GLYMA_13G318200 – Uncharacterized protein, Glycine max

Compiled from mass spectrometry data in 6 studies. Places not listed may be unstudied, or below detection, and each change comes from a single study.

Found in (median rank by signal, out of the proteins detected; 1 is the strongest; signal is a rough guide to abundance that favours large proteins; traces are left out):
  root | #430 of 5500 (1 study)
  alternative protein food | #470 of 4300 (1 study)
  leaf | #850 of 7200 (1 study)
  radicle | #810 of 3100 (1 study)
  tofu | #630 of 1300 (1 study)
  seed | #2400 of 3500 (1 study)